**EGM_07751 – Ribosomal protein S23 mitochondrial conserved domain-containing protein, Macaca fascicularis**

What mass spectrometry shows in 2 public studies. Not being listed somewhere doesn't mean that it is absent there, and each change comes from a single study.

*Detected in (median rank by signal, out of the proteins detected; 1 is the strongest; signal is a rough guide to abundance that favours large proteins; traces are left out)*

liver; #2400 of 4300 (1 study)
cerebral cortex; #3300 of 5300 (1 study)
spinal cord; #3400 of 5200 (1 study)